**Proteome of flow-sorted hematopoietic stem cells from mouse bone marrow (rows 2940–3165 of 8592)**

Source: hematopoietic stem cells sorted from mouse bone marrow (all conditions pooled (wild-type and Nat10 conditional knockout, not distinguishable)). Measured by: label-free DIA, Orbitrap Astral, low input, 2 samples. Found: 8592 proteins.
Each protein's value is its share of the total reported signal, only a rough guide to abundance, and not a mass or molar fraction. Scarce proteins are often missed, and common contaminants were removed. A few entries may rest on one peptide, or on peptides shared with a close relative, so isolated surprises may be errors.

{"Gene": "Niban1", "Accession": "Q3UW53", "Name": "Protein Niban 1", "Amount (ppm)": 51}
{"Gene": "Vrk3", "Accession": "Q8K3G5", "Name": "Serine/threonine-protein kinase VRK3", "Amount (ppm)": 51}
{"Gene": "Setd1a", "Accession": "E9PYH6", "Name": "Histone-lysine N-methyltransferase SETD1A", "Amount (ppm)": 51}
{"Gene": "Uqcrq", "Accession": "Q9CQ69", "Name": "Cytochrome b-c1 complex subunit 8", "Amount (ppm)": 50}
{"Gene": "Stat6", "Accession": "P52633", "Name": "Signal transducer and transcription activator 6", "Amount (ppm)": 50}
{"Gene": "Naa25", "Accession": "Q8BWZ3", "Name": "N-alpha-acetyltransferase 25, NatB auxiliary subunit", "Amount (ppm)": 50}
{"Gene": "Slc12a7", "Accession": "Q9WVL3", "Name": "Solute carrier family 12 member 7", "Amount (ppm)": 50}
{"Gene": "Nup37", "Accession": "Q9CWU9", "Name": "Nucleoporin Nup37", "Amount (ppm)": 50}
{"Gene": "Ndufa1", "Accession": "O35683", "Name": "NADH dehydrogenase [ubiquinone] 1 alpha subcomplex subunit 1", "Amount (ppm)": 50}
{"Gene": "Gmppa", "Accession": "Q922H4", "Name": "Mannose-1-phosphate guanylyltransferase regulatory subunit alpha", "Amount (ppm)": 50}
{"Gene": "Slc27a1", "Accession": "Q60714", "Name": "Long-chain fatty acid transport protein 1", "Amount (ppm)": 50}
{"Gene": "Nhlrc3", "Accession": "Q8CCH2", "Name": "NHL repeat-containing protein 3", "Amount (ppm)": 50}
{"Gene": "Aimp2", "Accession": "Q8R010", "Name": "Aminoacyl tRNA synthase complex-interacting multifunctional protein 2", "Amount (ppm)": 50}
{"Gene": "Uhrf2", "Accession": "Q7TMI3", "Name": "E3 ubiquitin-protein ligase UHRF2", "Amount (ppm)": 50}
{"Gene": "Ythdf2", "Accession": "Q91YT7", "Name": "YTH domain-containing family protein 2", "Amount (ppm)": 50}
{"Gene": "Q9CRC3", "Accession": "Q9CRC3", "Name": "UPF0235 protein C15orf40 homolog", "Amount (ppm)": 50}
{"Gene": "Polr1c", "Accession": "P52432", "Name": "DNA-directed RNA polymerases I and III subunit RPAC1", "Amount (ppm)": 50}
{"Gene": "Naa50", "Accession": "Q6PGB6", "Name": "N-alpha-acetyltransferase 50", "Amount (ppm)": 50}
{"Gene": "Hscb", "Accession": "Q8K3A0", "Name": "Iron-sulfur cluster co-chaperone protein HscB", "Amount (ppm)": 50}
{"Gene": "Xrcc1", "Accession": "Q60596", "Name": "DNA repair protein XRCC1", "Amount (ppm)": 50}
{"Gene": "Pafah2", "Accession": "Q8VDG7", "Name": "Platelet-activating factor acetylhydrolase 2, cytoplasmic", "Amount (ppm)": 50}
{"Gene": "Mrps10", "Accession": "Q80ZK0", "Name": "Small ribosomal subunit protein uS10m", "Amount (ppm)": 50}
{"Gene": "Glrx", "Accession": "Q9QUH0", "Name": "Glutaredoxin-1", "Amount (ppm)": 50}
{"Gene": "Rac1", "Accession": "P63001", "Name": "Ras-related C3 botulinum toxin substrate 1", "Amount (ppm)": 50}
{"Gene": "Myl1", "Accession": "P05977", "Name": "Myosin light chain 1/3, skeletal muscle isoform", "Amount (ppm)": 50}
{"Gene": "Sorbs1", "Accession": "Q62417", "Name": "Sorbin and SH3 domain-containing protein 1", "Amount (ppm)": 50}
{"Gene": "Atad2", "Accession": "Q8CDM1", "Name": "ATPase family AAA domain-containing protein 2", "Amount (ppm)": 50}
{"Gene": "Shroom3", "Accession": "Q9QXN0", "Name": "Protein Shroom3", "Amount (ppm)": 50}
{"Gene": "Chaf1a", "Accession": "Q9QWF0", "Name": "Chromatin assembly factor 1 subunit A", "Amount (ppm)": 50}
{"Gene": "Smyd3", "Accession": "Q9CWR2", "Name": "Histone-lysine N-methyltransferase SMYD3", "Amount (ppm)": 50}
{"Gene": "Csnk1d", "Accession": "Q9DC28", "Name": "Casein kinase I isoform delta", "Amount (ppm)": 50}
{"Gene": "Ehmt2", "Accession": "Q9Z148", "Name": "Histone-lysine N-methyltransferase EHMT2", "Amount (ppm)": 50}
{"Gene": "Exosc5", "Accession": "Q9CRA8", "Name": "Exosome complex component RRP46", "Amount (ppm)": 50}
{"Gene": "Atl2", "Accession": "Q6PA06", "Name": "Atlastin-2", "Amount (ppm)": 50}
{"Gene": "Col6a2", "Accession": "Q02788", "Name": "Collagen alpha-2(VI) chain", "Amount (ppm)": 50}
{"Gene": "Hars2", "Accession": "Q99KK9", "Name": "Histidine--tRNA ligase, mitochondrial", "Amount (ppm)": 50}
{"Gene": "Memo1", "Accession": "Q91VH6", "Name": "Protein MEMO1", "Amount (ppm)": 50}
{"Gene": "Usp19", "Accession": "Q3UJD6", "Name": "Ubiquitin carboxyl-terminal hydrolase 19", "Amount (ppm)": 50}
{"Gene": "Ddx24", "Accession": "Q9ESV0", "Name": "ATP-dependent RNA helicase DDX24", "Amount (ppm)": 50}
{"Gene": "Faf1", "Accession": "P54731", "Name": "FAS-associated factor 1", "Amount (ppm)": 50}
{"Gene": "Zfand6", "Accession": "Q9DCH6", "Name": "AN1-type zinc finger protein 6", "Amount (ppm)": 49}
{"Gene": "Gp6", "Accession": "P0C191", "Name": "Platelet glycoprotein VI", "Amount (ppm)": 49}
{"Gene": "Znf800", "Accession": "Q0VEE6", "Name": "Zinc finger protein 800", "Amount (ppm)": 49}
{"Gene": "Mpv17", "Accession": "P19258", "Name": "Mitochondrial inner membrane protein Mpv17", "Amount (ppm)": 49}
{"Gene": "Ccdc86", "Accession": "Q9JJ89", "Name": "Coiled-coil domain-containing protein 86", "Amount (ppm)": 49}
{"Gene": "Aspscr1", "Accession": "Q8VBT9", "Name": "Tether containing UBX domain for GLUT4", "Amount (ppm)": 49}
{"Gene": "Tax1bp3", "Accession": "Q9DBG9", "Name": "Tax1-binding protein 3", "Amount (ppm)": 49}
{"Gene": "Ccdc90b", "Accession": "Q8C3X2", "Name": "Coiled-coil domain-containing protein 90B, mitochondrial", "Amount (ppm)": 49}
{"Gene": "Ptgr3", "Accession": "Q8BGC4", "Name": "Prostaglandin reductase-3", "Amount (ppm)": 49}
{"Gene": "Nufip2", "Accession": "Q5F2E7", "Name": "FMR1-interacting protein NUFIP2", "Amount (ppm)": 49}
{"Gene": "Cdkn1b", "Accession": "P46414", "Name": "Cyclin-dependent kinase inhibitor 1B", "Amount (ppm)": 49}
{"Gene": "Stx8", "Accession": "O88983", "Name": "Syntaxin-8", "Amount (ppm)": 49}
{"Gene": "Pum3", "Accession": "Q8BKS9", "Name": "Pumilio homolog 3", "Amount (ppm)": 49}
{"Gene": "Carhsp1", "Accession": "Q9CR86", "Name": "Calcium-regulated heat stable protein 1", "Amount (ppm)": 49}
{"Gene": "Hectd1", "Accession": "Q69ZR2", "Name": "E3 ubiquitin-protein ligase HECTD1", "Amount (ppm)": 49}
{"Gene": "Sumf2", "Accession": "Q8BPG6", "Name": "Inactive C-alpha-formylglycine-generating enzyme 2", "Amount (ppm)": 49}
{"Gene": "Ckm", "Accession": "P07310", "Name": "Creatine kinase M-type", "Amount (ppm)": 49}
{"Gene": "Tmem209", "Accession": "Q8BRG8", "Name": "Transmembrane protein 209", "Amount (ppm)": 49}
{"Gene": "Armc8", "Accession": "Q9DBR3", "Name": "Armadillo repeat-containing protein 8", "Amount (ppm)": 49}
{"Gene": "Sort1", "Accession": "Q6PHU5", "Name": "Sortilin", "Amount (ppm)": 49}
{"Gene": "Mapre2", "Accession": "Q8R001", "Name": "Microtubule-associated protein RP/EB family member 2", "Amount (ppm)": 49}
{"Gene": "Casp2", "Accession": "P29594", "Name": "Caspase-2", "Amount (ppm)": 49}
{"Gene": "Cast", "Accession": "P51125", "Name": "Calpastatin", "Amount (ppm)": 49}
{"Gene": "Stau1", "Accession": "Q9Z108", "Name": "Double-stranded RNA-binding protein Staufen homolog 1", "Amount (ppm)": 49}
{"Gene": "Yipf1", "Accession": "Q91VU1", "Name": "Protein YIPF1", "Amount (ppm)": 49}
{"Gene": "Q6PIU9", "Accession": "Q6PIU9", "Name": "Uncharacterized protein FLJ45252 homolog", "Amount (ppm)": 49}
{"Gene": "Araf", "Accession": "P04627", "Name": "Serine/threonine-protein kinase A-Raf", "Amount (ppm)": 49}
{"Gene": "Zw10", "Accession": "O54692", "Name": "Centromere/kinetochore protein zw10 homolog", "Amount (ppm)": 49}
{"Gene": "Rab24", "Accession": "P35290", "Name": "Ras-related protein Rab-24", "Amount (ppm)": 49}
{"Gene": "Endod1", "Accession": "Q8C522", "Name": "Endonuclease domain-containing 1 protein", "Amount (ppm)": 49}
{"Gene": "Lrrc57", "Accession": "Q9D1G5", "Name": "Leucine-rich repeat-containing protein 57", "Amount (ppm)": 49}
{"Gene": "Tut7", "Accession": "Q5BLK4", "Name": "Terminal uridylyltransferase 7", "Amount (ppm)": 49}
{"Gene": "Ubr5", "Accession": "Q80TP3", "Name": "E3 ubiquitin-protein ligase UBR5", "Amount (ppm)": 48}
{"Gene": "Rnf40", "Accession": "Q3U319", "Name": "E3 ubiquitin-protein ligase BRE1B", "Amount (ppm)": 48}
{"Gene": "Vcpip1", "Accession": "Q8CDG3", "Name": "Deubiquitinating protein VCPIP1", "Amount (ppm)": 48}
{"Gene": "Tmem104", "Accession": "Q3TB48", "Name": "Transmembrane protein 104", "Amount (ppm)": 48}
{"Gene": "Timp3", "Accession": "P39876", "Name": "Metalloproteinase inhibitor 3", "Amount (ppm)": 48}
{"Gene": "Gigyf2", "Accession": "Q6Y7W8", "Name": "GRB10-interacting GYF protein 2", "Amount (ppm)": 48}
{"Gene": "Maea", "Accession": "Q4VC33", "Name": "E3 ubiquitin-protein transferase MAEA", "Amount (ppm)": 48}
{"Gene": "Dctn4", "Accession": "Q8CBY8", "Name": "Dynactin subunit 4", "Amount (ppm)": 48}
{"Gene": "Ftl1", "Accession": "P29391", "Name": "Ferritin light chain 1", "Amount (ppm)": 48}
{"Gene": "Gga1", "Accession": "Q8R0H9", "Name": "ADP-ribosylation factor-binding protein GGA1", "Amount (ppm)": 48}
{"Gene": "Scyl2", "Accession": "Q8CFE4", "Name": "SCY1-like protein 2", "Amount (ppm)": 48}
{"Gene": "Commd10", "Accession": "Q8JZY2", "Name": "COMM domain-containing protein 10", "Amount (ppm)": 48}
{"Gene": "Orc2", "Accession": "Q60862", "Name": "Origin recognition complex subunit 2", "Amount (ppm)": 48}
{"Gene": "Trappc2l", "Accession": "Q9JME7", "Name": "Trafficking protein particle complex subunit 2-like protein", "Amount (ppm)": 48}
{"Gene": "Chd6", "Accession": "A3KFM7", "Name": "Chromodomain-helicase-DNA-binding protein 6", "Amount (ppm)": 48}
{"Gene": "Elac2", "Accession": "Q80Y81", "Name": "Zinc phosphodiesterase ELAC protein 2", "Amount (ppm)": 48}
{"Gene": "Cwf19l1", "Accession": "Q8CI33", "Name": "CWF19-like protein 1", "Amount (ppm)": 48}
{"Gene": "Fads1", "Accession": "Q920L1", "Name": "Acyl-CoA (8-3)-desaturase", "Amount (ppm)": 48}
{"Gene": "Commd7", "Accession": "Q8BG94", "Name": "COMM domain-containing protein 7", "Amount (ppm)": 48}
{"Gene": "Xrn1", "Accession": "P97789", "Name": "5'-3' exoribonuclease 1", "Amount (ppm)": 48}
{"Gene": "Mrps27", "Accession": "Q8BK72", "Name": "Small ribosomal subunit protein mS27", "Amount (ppm)": 48}
{"Gene": "Akap13", "Accession": "E9Q394", "Name": "A-kinase anchor protein 13", "Amount (ppm)": 48}
{"Gene": "Coq7", "Accession": "P97478", "Name": "NADPH-dependent 3-demethoxyubiquinone 3-hydroxylase, mitochondrial", "Amount (ppm)": 48}
{"Gene": "Mindy1", "Accession": "Q76LS9", "Name": "Ubiquitin carboxyl-terminal hydrolase MINDY-1", "Amount (ppm)": 48}
{"Gene": "Tsen54", "Accession": "Q8C2A2", "Name": "tRNA-splicing endonuclease subunit Sen54", "Amount (ppm)": 48}
{"Gene": "Mmrn2", "Accession": "A6H6E2", "Name": "Multimerin-2", "Amount (ppm)": 48}
{"Gene": "Slmap", "Accession": "Q3URD3", "Name": "Sarcolemmal membrane-associated protein", "Amount (ppm)": 48}
{"Gene": "Atad1", "Accession": "Q9D5T0", "Name": "Outer mitochondrial transmembrane helix translocase", "Amount (ppm)": 48}
{"Gene": "Iap", "Accession": "P03975", "Name": "IgE-binding protein", "Amount (ppm)": 48}
{"Gene": "Pin1", "Accession": "Q9QUR7", "Name": "Peptidyl-prolyl cis-trans isomerase NIMA-interacting 1", "Amount (ppm)": 48}
{"Gene": "Ttc27", "Accession": "Q8CD92", "Name": "Tetratricopeptide repeat protein 27", "Amount (ppm)": 48}
{"Gene": "Lsm4", "Accession": "Q9QXA5", "Name": "U6 snRNA-associated Sm-like protein LSm4", "Amount (ppm)": 48}
{"Gene": "Agap2", "Accession": "Q3UHD9", "Name": "Arf-GAP with GTPase, ANK repeat and PH domain-containing protein 2", "Amount (ppm)": 48}
{"Gene": "Rdh14", "Accession": "Q9ERI6", "Name": "Retinol dehydrogenase 14", "Amount (ppm)": 48}
{"Gene": "Atxn2", "Accession": "O70305", "Name": "Ataxin-2", "Amount (ppm)": 48}
{"Gene": "Pgm3", "Accession": "Q9CYR6", "Name": "Phosphoacetylglucosamine mutase", "Amount (ppm)": 48}
{"Gene": "Sugp1", "Accession": "Q8CH02", "Name": "SURP and G-patch domain-containing protein 1", "Amount (ppm)": 48}
{"Gene": "Rpf1", "Accession": "Q7TND5", "Name": "Ribosome production factor 1", "Amount (ppm)": 48}
{"Gene": "Trappc1", "Accession": "Q5NCF2", "Name": "Trafficking protein particle complex subunit 1", "Amount (ppm)": 48}
{"Gene": "Rab33b", "Accession": "O35963", "Name": "Ras-related protein Rab-33B", "Amount (ppm)": 48}
{"Gene": "Polr1g", "Accession": "Q76KJ5", "Name": "DNA-directed RNA polymerase I subunit RPA34", "Amount (ppm)": 48}
{"Gene": "Gstz1", "Accession": "Q9WVL0", "Name": "Maleylacetoacetate isomerase", "Amount (ppm)": 47}
{"Gene": "Ergic3", "Accession": "Q9CQE7", "Name": "Endoplasmic reticulum-Golgi intermediate compartment protein 3", "Amount (ppm)": 47}
{"Gene": "Prmt5", "Accession": "Q8CIG8", "Name": "Protein arginine N-methyltransferase 5", "Amount (ppm)": 47}
{"Gene": "Fuca1", "Accession": "Q99LJ1", "Name": "Tissue alpha-L-fucosidase", "Amount (ppm)": 47}
{"Gene": "Mcam", "Accession": "Q8R2Y2", "Name": "Cell surface glycoprotein MUC18", "Amount (ppm)": 47}
{"Gene": "Senp7", "Accession": "Q8BUH8", "Name": "Sentrin-specific protease 7", "Amount (ppm)": 47}
{"Gene": "Lzic", "Accession": "Q8K3C3", "Name": "Protein LZIC", "Amount (ppm)": 47}
{"Gene": "Pgghg", "Accession": "Q8BP56", "Name": "Protein-glucosylgalactosylhydroxylysine glucosidase", "Amount (ppm)": 47}
{"Gene": "Ube2r2", "Accession": "Q6ZWZ2", "Name": "Ubiquitin-conjugating enzyme E2 R2", "Amount (ppm)": 47}
{"Gene": "Cops7a", "Accession": "Q9CZ04", "Name": "COP9 signalosome complex subunit 7a", "Amount (ppm)": 47}
{"Gene": "Wac", "Accession": "Q924H7", "Name": "WW domain-containing adapter protein with coiled-coil", "Amount (ppm)": 47}
{"Gene": "Mbd2", "Accession": "Q9Z2E1", "Name": "Methyl-CpG-binding domain protein 2", "Amount (ppm)": 47}
{"Gene": "Sardh", "Accession": "Q99LB7", "Name": "Sarcosine dehydrogenase, mitochondrial", "Amount (ppm)": 47}
{"Gene": "C4b", "Accession": "P01029", "Name": "Complement C4-B", "Amount (ppm)": 47}
{"Gene": "Cbfa2t3", "Accession": "O54972", "Name": "Protein CBFA2T3", "Amount (ppm)": 47}
{"Gene": "Wnk1", "Accession": "P83741", "Name": "Serine/threonine-protein kinase WNK1", "Amount (ppm)": 47}
{"Gene": "Osbpl5", "Accession": "Q9ER64", "Name": "Oxysterol-binding protein-related protein 5", "Amount (ppm)": 47}
{"Gene": "Mrpl10", "Accession": "Q3TBW2", "Name": "Large ribosomal subunit protein uL10m", "Amount (ppm)": 47}
{"Gene": "Ganc", "Accession": "Q8BVW0", "Name": "Neutral alpha-glucosidase C", "Amount (ppm)": 47}
{"Gene": "Krtcap2", "Accession": "Q5RL79", "Name": "Dolichyl-diphosphooligosaccharide--protein glycosyltransferase subunit KCP2", "Amount (ppm)": 47}
{"Gene": "Ilvbl", "Accession": "Q8BU33", "Name": "2-hydroxyacyl-CoA lyase 2", "Amount (ppm)": 47}
{"Gene": "Tubgcp2", "Accession": "Q921G8", "Name": "Gamma-tubulin complex component 2", "Amount (ppm)": 47}
{"Gene": "Rfx1", "Accession": "P48377", "Name": "MHC class II regulatory factor RFX1", "Amount (ppm)": 47}
{"Gene": "Lamtor2", "Accession": "Q9JHS3", "Name": "Ragulator complex protein LAMTOR2", "Amount (ppm)": 47}
{"Gene": "Fgfr1op2", "Accession": "Q9CRA9", "Name": "FGFR1 oncogene partner 2 homolog", "Amount (ppm)": 47}
{"Gene": "Aldh3b1", "Accession": "Q80VQ0", "Name": "Aldehyde dehydrogenase family 3 member B1", "Amount (ppm)": 47}
{"Gene": "Clec1b", "Accession": "Q9JL99", "Name": "C-type lectin domain family 1 member B", "Amount (ppm)": 47}
{"Gene": "Mrpl27", "Accession": "Q99N92", "Name": "Large ribosomal subunit protein bL27m", "Amount (ppm)": 47}
{"Gene": "Ptgr2", "Accession": "Q8VDQ1", "Name": "Prostaglandin reductase 2", "Amount (ppm)": 47}
{"Gene": "Isg20", "Accession": "Q9JL16", "Name": "Interferon-stimulated gene 20 kDa protein", "Amount (ppm)": 47}
{"Gene": "Entpd5", "Accession": "Q9WUZ9", "Name": "Ectonucleoside triphosphate diphosphohydrolase 5", "Amount (ppm)": 47}
{"Gene": "Nqo1", "Accession": "Q64669", "Name": "NAD(P)H dehydrogenase [quinone] 1", "Amount (ppm)": 47}
{"Gene": "Msl1", "Accession": "Q6PDM1", "Name": "Male-specific lethal 1 homolog", "Amount (ppm)": 47}
{"Gene": "Ext1", "Accession": "P97464", "Name": "Exostosin-1", "Amount (ppm)": 47}
{"Gene": "Afg3l1", "Accession": "Q920A7", "Name": "Mitochondrial inner membrane m-AAA protease component AFG3L1", "Amount (ppm)": 47}
{"Gene": "Map1b", "Accession": "P14873", "Name": "Microtubule-associated protein 1B", "Amount (ppm)": 47}
{"Gene": "Ints10", "Accession": "Q8K2A7", "Name": "Integrator complex subunit 10", "Amount (ppm)": 47}
{"Gene": "Gmpr", "Accession": "Q9DCZ1", "Name": "GMP reductase 1", "Amount (ppm)": 47}
{"Gene": "Myo1d", "Accession": "Q5SYD0", "Name": "Unconventional myosin-Id", "Amount (ppm)": 47}
{"Gene": "Spen", "Accession": "Q62504", "Name": "Msx2-interacting protein", "Amount (ppm)": 47}
{"Gene": "Plvap", "Accession": "Q91VC4", "Name": "Plasmalemma vesicle-associated protein", "Amount (ppm)": 47}
{"Gene": "Mcat", "Accession": "Q8R3F5", "Name": "Malonyl-CoA-acyl carrier protein transacylase, mitochondrial", "Amount (ppm)": 47}
{"Gene": "Gadd45gip1", "Accession": "Q9CR59", "Name": "Large ribosomal subunit protein mL64", "Amount (ppm)": 47}
{"Gene": "Plcb2", "Accession": "A3KGF7", "Name": "1-phosphatidylinositol 4,5-bisphosphate phosphodiesterase beta-2", "Amount (ppm)": 47}
{"Gene": "Crebbp", "Accession": "P45481", "Name": "Histone lysine acetyltransferase CREBBP", "Amount (ppm)": 47}
{"Gene": "Stxbp5", "Accession": "Q8K400", "Name": "Syntaxin-binding protein 5", "Amount (ppm)": 46}
{"Gene": "Chmp2a", "Accession": "Q9DB34", "Name": "Charged multivesicular body protein 2a", "Amount (ppm)": 46}
{"Gene": "Mrpl49", "Accession": "Q9CQ40", "Name": "Large ribosomal subunit protein mL49", "Amount (ppm)": 46}
{"Gene": "Hnmt", "Accession": "Q91VF2", "Name": "Histamine N-methyltransferase", "Amount (ppm)": 46}
{"Gene": "Tmem245", "Accession": "B1AZA5", "Name": "Transmembrane protein 245", "Amount (ppm)": 46}
{"Gene": "Taf5", "Accession": "Q8C092", "Name": "Transcription initiation factor TFIID subunit 5", "Amount (ppm)": 46}
{"Gene": "Lgals3", "Accession": "P16110", "Name": "Galectin-3", "Amount (ppm)": 46}
{"Gene": "Trim14", "Accession": "Q8BVW3", "Name": "Tripartite motif-containing protein 14", "Amount (ppm)": 46}
{"Gene": "Ndufs5", "Accession": "Q99LY9", "Name": "NADH dehydrogenase [ubiquinone] iron-sulfur protein 5", "Amount (ppm)": 46}
{"Gene": "Igbp1", "Accession": "Q61249", "Name": "Immunoglobulin-binding protein 1", "Amount (ppm)": 46}
{"Gene": "Uba3", "Accession": "Q8C878", "Name": "NEDD8-activating enzyme E1 catalytic subunit", "Amount (ppm)": 46}
{"Gene": "Emc3", "Accession": "Q99KI3", "Name": "ER membrane protein complex subunit 3", "Amount (ppm)": 46}
{"Gene": "Mier1", "Accession": "Q5UAK0", "Name": "Mesoderm induction early response protein 1", "Amount (ppm)": 46}
{"Gene": "Ints6", "Accession": "Q6PCM2", "Name": "Integrator complex subunit 6", "Amount (ppm)": 46}
{"Gene": "Znf830", "Accession": "Q8R1N0", "Name": "Zinc finger protein 830", "Amount (ppm)": 46}
{"Gene": "Snrpg", "Accession": "P62309", "Name": "Small nuclear ribonucleoprotein G", "Amount (ppm)": 46}
{"Gene": "Larp4b", "Accession": "Q6A0A2", "Name": "La-related protein 4B", "Amount (ppm)": 46}
{"Gene": "Mycbp", "Accession": "Q9EQS3", "Name": "c-Myc-binding protein", "Amount (ppm)": 46}
{"Gene": "Ufsp2", "Accession": "Q99K23", "Name": "Ufm1-specific protease 2", "Amount (ppm)": 46}
{"Gene": "Scrn2", "Accession": "Q8VCA8", "Name": "Secernin-2", "Amount (ppm)": 46}
{"Gene": "Taf3", "Accession": "Q5HZG4", "Name": "Transcription initiation factor TFIID subunit 3", "Amount (ppm)": 46}
{"Gene": "Trmt10c", "Accession": "Q3UFY8", "Name": "tRNA methyltransferase 10 homolog C", "Amount (ppm)": 46}
{"Gene": "Fn3krp", "Accession": "Q8K274", "Name": "Ketosamine-3-kinase", "Amount (ppm)": 46}
{"Gene": "Gtf3c4", "Accession": "Q8BMQ2", "Name": "General transcription factor 3C polypeptide 4", "Amount (ppm)": 46}
{"Gene": "Jak3", "Accession": "Q62137", "Name": "Tyrosine-protein kinase JAK3", "Amount (ppm)": 46}
{"Gene": "Mrpl24", "Accession": "Q9CQ06", "Name": "Large ribosomal subunit protein uL24m", "Amount (ppm)": 46}
{"Gene": "Cdc42bpb", "Accession": "Q7TT50", "Name": "Serine/threonine-protein kinase MRCK beta", "Amount (ppm)": 46}
{"Gene": "Ubqln4", "Accession": "Q99NB8", "Name": "Ubiquilin-4", "Amount (ppm)": 46}
{"Gene": "Tsr1", "Accession": "Q5SWD9", "Name": "Pre-rRNA-processing protein TSR1 homolog", "Amount (ppm)": 46}
{"Gene": "Uqcc1", "Accession": "Q9CWU6", "Name": "Ubiquinol-cytochrome c reductase complex assembly factor 1", "Amount (ppm)": 46}
{"Gene": "Carnmt1", "Accession": "Q80UY1", "Name": "Carnosine N-methyltransferase", "Amount (ppm)": 46}
{"Gene": "Pex11b", "Accession": "Q9Z210", "Name": "Peroxisomal membrane protein 11B", "Amount (ppm)": 46}
{"Gene": "Ppp5c", "Accession": "Q60676", "Name": "Serine/threonine-protein phosphatase 5", "Amount (ppm)": 46}
{"Gene": "Tox4", "Accession": "Q8BU11", "Name": "TOX high mobility group box family member 4", "Amount (ppm)": 46}
{"Gene": "Mafg", "Accession": "O54790", "Name": "Transcription factor MafG", "Amount (ppm)": 46}
{"Gene": "Dnajc1", "Accession": "Q61712", "Name": "DnaJ homolog subfamily C member 1", "Amount (ppm)": 46}
{"Gene": "Fbxo6", "Accession": "Q9QZN4", "Name": "F-box only protein 6", "Amount (ppm)": 46}
{"Gene": "Tns2", "Accession": "Q8CGB6", "Name": "Tensin-2", "Amount (ppm)": 46}
{"Gene": "Pnpla6", "Accession": "Q3TRM4", "Name": "Patatin-like phospholipase domain-containing protein 6", "Amount (ppm)": 46}
{"Gene": "Phf6", "Accession": "Q9D4J7", "Name": "PHD finger protein 6", "Amount (ppm)": 46}
{"Gene": "Cgas", "Accession": "Q8C6L5", "Name": "Cyclic GMP-AMP synthase", "Amount (ppm)": 46}
{"Gene": "Exoc7", "Accession": "O35250", "Name": "Exocyst complex component 7", "Amount (ppm)": 46}
{"Gene": "Itga1", "Accession": "Q3V3R4", "Name": "Integrin alpha-1", "Amount (ppm)": 46}
{"Gene": "Etfrf1", "Accession": "Q91V16", "Name": "Electron transfer flavoprotein regulatory factor 1", "Amount (ppm)": 46}
{"Gene": "Slx9", "Accession": "P58468", "Name": "Ribosome biogenesis protein SLX9 homolog", "Amount (ppm)": 46}
{"Gene": "Itga2", "Accession": "Q62469", "Name": "Integrin alpha-2", "Amount (ppm)": 46}
{"Gene": "Zeb2", "Accession": "Q9R0G7", "Name": "Zinc finger E-box-binding homeobox 2", "Amount (ppm)": 46}
{"Gene": "Bcl7a", "Accession": "Q9CXE2", "Name": "B-cell CLL/lymphoma 7 protein family member A", "Amount (ppm)": 46}
{"Gene": "Triobp", "Accession": "Q99KW3", "Name": "TRIO and F-actin-binding protein", "Amount (ppm)": 46}
{"Gene": "Ints8", "Accession": "Q80V86", "Name": "Integrator complex subunit 8", "Amount (ppm)": 46}
{"Gene": "Efl1", "Accession": "Q8C0D5", "Name": "Elongation factor-like GTPase 1", "Amount (ppm)": 46}
{"Gene": "Gfer", "Accession": "P56213", "Name": "FAD-linked sulfhydryl oxidase ALR", "Amount (ppm)": 46}
{"Gene": "Trim21", "Accession": "Q62191", "Name": "E3 ubiquitin-protein ligase TRIM21", "Amount (ppm)": 46}
{"Gene": "Lrch1", "Accession": "P62046", "Name": "Leucine-rich repeat and calponin homology domain-containing protein 1", "Amount (ppm)": 46}
{"Gene": "Q3TQI7", "Accession": "Q3TQI7", "Name": "Splicing factor C9orf78 homolog", "Amount (ppm)": 46}
{"Gene": "Col4a1", "Accession": "P02463", "Name": "Collagen alpha-1(IV) chain", "Amount (ppm)": 45}
{"Gene": "Aldh1a7", "Accession": "O35945", "Name": "Aldehyde dehydrogenase, cytosolic 1", "Amount (ppm)": 45}
{"Gene": "Ggt5", "Accession": "Q9Z2A9", "Name": "Glutathione hydrolase 5 proenzyme", "Amount (ppm)": 45}
{"Gene": "Sf3a2", "Accession": "Q62203", "Name": "Splicing factor 3A subunit 2", "Amount (ppm)": 45}
{"Gene": "Them6", "Accession": "Q80ZW2", "Name": "Protein THEM6", "Amount (ppm)": 45}
{"Gene": "Riox1", "Accession": "Q9JJF3", "Name": "Ribosomal oxygenase 1", "Amount (ppm)": 45}
{"Gene": "Pggt1b", "Accession": "Q8BUY9", "Name": "Geranylgeranyl transferase type-1 subunit beta", "Amount (ppm)": 45}
{"Gene": "Abhd11", "Accession": "Q8K4F5", "Name": "sn-1-specific diacylglycerol lipase ABHD11", "Amount (ppm)": 45}
{"Gene": "Rad1", "Accession": "Q9QWZ1", "Name": "Cell cycle checkpoint protein RAD1", "Amount (ppm)": 45}
{"Gene": "Zfhx3", "Accession": "Q61329", "Name": "Zinc finger homeobox protein 3", "Amount (ppm)": 45}
{"Gene": "Anapc7", "Accession": "Q9WVM3", "Name": "Anaphase-promoting complex subunit 7", "Amount (ppm)": 45}
{"Gene": "Dffa", "Accession": "O54786", "Name": "DNA fragmentation factor subunit alpha", "Amount (ppm)": 45}
{"Gene": "Cdk17", "Accession": "Q8K0D0", "Name": "Cyclin-dependent kinase 17", "Amount (ppm)": 45}